Protein content of the neonatal mouse cochlea (rows 1–210 of 1474)

Whole cochleae were taken from male BALB/c mouse pups in the first postnatal week and analysed by label-free mass spectrometry. At this age the mice cannot yet hear, because hearing begins around postnatal days 12 to 14. The cochlea is still maturing and its surrounding capsule is partly cartilaginous.

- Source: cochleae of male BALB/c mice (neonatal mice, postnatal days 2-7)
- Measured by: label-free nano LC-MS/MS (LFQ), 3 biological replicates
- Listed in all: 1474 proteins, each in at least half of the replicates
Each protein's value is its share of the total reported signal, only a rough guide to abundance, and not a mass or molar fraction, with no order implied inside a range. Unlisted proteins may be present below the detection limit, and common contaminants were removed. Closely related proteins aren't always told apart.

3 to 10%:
Albumin (Alb); Hemoglobin subunit alpha (Hba); Hemoglobin subunit beta-1 (Hbb-b1).

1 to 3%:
Actin, cytoplasmic 2 (Actg1); ATP synthase F(1) complex catalytic subunit beta, mitochondrial (Atp5f1b); Alpha-enolase (Eno1); Histone H4 (H4c1); Hemoglobin subunit beta-2 (Hbb-b2); Histone H2A type 1-P (Hist1h2ap/Hist1h2ao/Hist1h2an/…); Endoplasmic reticulum chaperone BiP (Hspa5); Heat shock cognate 71 kDa protein (Hspa8); Matrilin-1 (Matn1); Peptidyl-prolyl cis-trans isomerase A (Ppia); Serpin H1 (Serpinh1); Tubulin alpha-1B chain (Tuba1b); Vimentin (Vim).

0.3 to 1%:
Aggrecan core protein (Acan); Alpha-fetoprotein (Afp); Alpha-2-HS-glycoprotein (Ahsg); Fructose-bisphosphate aldolase A (Aldoa); Apolipoprotein A-I (Apoa1); Apolipoprotein A-IV (Apoa4); ATP synthase F(1) complex subunit alpha, mitochondrial (Atp5f1a); Calmodulin-3 (Calm3/Calm2/Calm1); Calreticulin (Calr); Cofilin-1 (Cfl1); Leukocyte cell-derived chemotaxin 1 (Cnmd); Elongation factor 1-alpha 1 (Eef1a1); Glyceraldehyde-3-phosphate dehydrogenase (Gapdh); Histone H1.4 (H1-4); Histone H2B type 2-B (H2bc18); Histone H3.3 (H3-3a/H3-5); Hyaluronan and proteoglycan link protein 1 (Hapln1); Heterogeneous nuclear ribonucleoproteins A2/B1 (Hnrnpa2b1); Heterogeneous nuclear ribonucleoprotein A3 (Hnrnpa3); Heterogeneous nuclear ribonucleoprotein K (Hnrnpk); Heat shock protein HSP 90-beta (Hsp90ab1); Endoplasmin (Hsp90b1).
Basement membrane-specific heparan sulfate proteoglycan core protein (Hspg2); Galectin-1 (Lgals1); Lamin-B1 (Lmnb1); Malate dehydrogenase, mitochondrial (Mdh2); Protein disulfide-isomerase (P4hb); Protein disulfide-isomerase A3 (Pdia3); Protein disulfide-isomerase A6 (Pdia6); Phosphatidylethanolamine-binding protein 1 (Pebp1); Phosphoglycerate kinase 1 (Pgk1); Pyruvate kinase PKM (Pkm); Peroxiredoxin-1 (Prdx1); Peroxiredoxin-2 (Prdx2); Large ribosomal subunit protein P1 (Rplp1); Large ribosomal subunit protein P2 (Rplp2); Small ribosomal subunit protein uS2 (Rpsa); Serotransferrin (Tf); Triosephosphate isomerase (Tpi1); Tropomyosin alpha-1 chain (Tpm1); Tubulin beta-4B chain (Tubb4b); Tubulin beta-5 chain (Tubb5); Transitional endoplasmic reticulum ATPase (Vcp); 14-3-3 protein epsilon (Ywhae).
14-3-3 protein zeta/delta (Ywhaz).

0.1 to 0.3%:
Aconitate hydratase, mitochondrial (Aco2); Alpha-actinin-4 (Actn4); Aldo-keto reductase family 1 member A1 (Akr1a1); Annexin A2 (Anxa2); Annexin A5 (Anxa5); Annexin A6 (Anxa6); Rho GDP-dissociation inhibitor 1 (Arhgdia); Brain acid soluble protein 1 (Basp1); Biglycan (Bgn); Carbonic anhydrase 3 (Ca3); Calumenin (Calu); Chromobox protein homolog 3 (Cbx3); T-complex protein 1 subunit beta (Cct2); T-complex protein 1 subunit epsilon (Cct5); Creatine kinase B-type (Ckb); Clathrin heavy chain 1 (Cltc).
Collagen alpha-1(XII) chain (Col12a1); Collagen alpha-1(I) chain (Col1a1); Cartilage oligomeric matrix protein (Comp); Ketimine reductase mu-crystallin (Crym); Probable ATP-dependent RNA helicase DDX5 (Ddx5); Dihydropyrimidinase-related protein 2 (Dpysl2); Dihydropyrimidinase-related protein 3 (Dpysl3); Elongation factor 1-delta (Eef1d); Elongation factor 2 (Eef2); Eukaryotic initiation factor 4A-I (Eif4a1); Eukaryotic translation initiation factor 5A-1 (Eif5a); Epiphycan (Epyc); Fatty acid-binding protein, brain (Fabp7); Filamin-A (Flna); Fibromodulin (Fmod); Fibronectin (Fn1).
Lactoylglutathione lyase (Glo1); Gelsolin (Gsn); General transcription factor II-I (Gtf2i); Histone H1.1 (H1-1); Histone H1.3 (H1-3); Histone H1.5 (H1-5); Histone H2A type 2-C (H2ac20/Hist2h2aa1); Heterogeneous nuclear ribonucleoprotein A1 (Hnrnpa1); Heterogeneous nuclear ribonucleoproteins C1/C2 (Hnrnpc); Heterogeneous nuclear ribonucleoprotein D0 (Hnrnpd); Heterogeneous nuclear ribonucleoprotein F (Hnrnpf); Heterogeneous nuclear ribonucleoprotein H (Hnrnph1); Heterogeneous nuclear ribonucleoprotein L (Hnrnpl); Heterogeneous nuclear ribonucleoprotein M (Hnrnpm); Heterogeneous nuclear ribonucleoprotein U (Hnrnpu); 60 kDa heat shock protein, mitochondrial (Hspd1).
10 kDa heat shock protein, mitochondrial (Hspe1); Isocitrate dehydrogenase [NADP] cytoplasmic (Idh1); Alpha-internexin (Ina); BTB/POZ domain-containing protein KCTD12 (Kctd12); Far upstream element-binding protein 2 (Khsrp); L-lactate dehydrogenase A chain (Ldha); L-lactate dehydrogenase B chain (Ldhb); Prelamin-A/C (Lmna); Lumican (Lum); Myristoylated alanine-rich C-kinase substrate (Marcks); Matrilin-4 (Matn4); Malate dehydrogenase, cytoplasmic (Mdh1); Macrophage migration inhibitory factor (Mif); Myosin-1 (Myh1); Myosin-8 (Myh8); Myosin-9 (Myh9).
Myosin light chain 1/3, skeletal muscle isoform (Myl1); Myosin light polypeptide 6 (Myl6); Nucleolin (Ncl); Neurofilament light polypeptide (Nefl); Neurofilament medium polypeptide (Nefm); Nidogen-2 (Nid2); Nucleoside diphosphate kinase A (Nme1); Non-POU domain-containing octamer-binding protein (Nono); Nucleophosmin (Npm1); Parkinson disease protein 7 homolog (Park7); Poly(rC)-binding protein 1 (Pcbp1); Protein disulfide-isomerase A4 (Pdia4); Profilin-1 (Pfn1); Phosphoglycerate mutase 1 (Pgam1); Peptidyl-prolyl cis-trans isomerase B (Ppib); Peroxiredoxin-4 (Prdx4).
Peroxiredoxin-5, mitochondrial (Prdx5); Peroxiredoxin-6 (Prdx6); Polypyrimidine tract-binding protein 1 (Ptbp1); Prothymosin alpha (Ptma); Small ribosomal subunit protein RACK1 (Rack1); GTP-binding nuclear protein Ran (Ran); RNA-binding protein 3 (Rbm3); Reticulocalbin-1 (Rcn1); Reticulocalbin-3 (Rcn3); Small ribosomal subunit protein eS12 (Rps12); Small ribosomal subunit protein eS7 (Rps7); Ribosome-binding protein 1 (Rrbp1); Protein SET (Set); Splicing factor, proline- and glutamine-rich (Sfpq); Superoxide dismutase [Cu-Zn] (Sod1); Spectrin alpha chain, non-erythrocytic 1 (Sptan1).
Spectrin beta chain, non-erythrocytic 1 (Sptbn1); Stathmin (Stmn1); Transgelin-2 (Tagln2); TAR DNA-binding protein 43 (Tardbp); Transketolase (Tkt); Talin-1 (Tln1); Thymosin beta-10 (Tmsb10); Tropomyosin alpha-4 chain (Tpm4); Transthyretin (Ttr); Tubulin beta-2B chain (Tubb2b); Ubiquitin-like modifier-activating enzyme 1 (Uba1); 14-3-3 protein beta/alpha (Ywhab).

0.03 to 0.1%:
Acetyl-CoA acetyltransferase, mitochondrial (Acat1); Aldehyde dehydrogenase, mitochondrial (Aldh2); Copper transport protein ATOX1 (Atox1); T-complex protein 1 subunit zeta (Cct6a); Cytoskeleton-associated protein 4 (Ckap4); Calponin-3 (Cnn3); Protein canopy homolog 2 (Cnpy2); Collagen alpha-2(I) chain (Col1a2); Cathepsin D (Ctsd); Elongation factor 1-gamma (Eef1g); Enhancer of rudimentary homolog (Erh); Filamin-B (Flnb); Fascin (Fscn1); Rab GDP dissociation inhibitor beta (Gdi2); Guanine nucleotide-binding protein G(I)/G(S)/G(T) subunit beta-1 (Gnb1).
Heterogeneous nuclear ribonucleoprotein A/B (Hnrnpab); Heat shock protein HSP 90-alpha (Hsp90aa1); Stress-70 protein, mitochondrial (Hspa9); Matrin-3 (Matr3); Moesin (Msn); Myosin regulatory light chain 11 (Myl11); Nucleosome assembly protein 1-like 1 (Nap1l1); Polyadenylate-binding protein 1 (Pabpc1); Poly(rC)-binding protein 2 (Pcbp2); 6-phosphogluconolactonase (Pgls); Plectin (Plec); Glucosidase 2 subunit beta (Prkcsh); Proteasome subunit beta type-6 (Psmb6); Retinol-binding protein 1 (Rbp1); Large ribosomal subunit protein uL11 (Rpl12).
Large ribosomal subunit protein uL10 (Rplp0); Small ribosomal subunit protein eS8 (Rps8); Serine protease inhibitor A3K (Serpina3k); Serine/arginine-rich splicing factor 1 (Srsf1); T-complex protein 1 subunit alpha (Tcp1); Translationally-controlled tumor protein (Tpt1); Transcription intermediary factor 1-beta (Trim28); Tubulin alpha-1A chain (Tuba1a/Tuba3a); Thioredoxin domain-containing protein 5 (Txndc5); Non-selective voltage-gated ion channel VDAC1 (Vdac1); 14-3-3 protein theta (Ywhaq).

Blood proteins lead the list, and alpha-fetoprotein, a serum protein of fetal and newborn life, is prominent. Cartilage matrix proteins such as matrilin-1, aggrecan and hyaluronan and proteoglycan link protein 1 rank highly, consistent with the cartilaginous otic capsule. Collagen-processing chaperones such as serpin H1 and the protein disulfide-isomerases are also abundant, which fits actively growing tissue.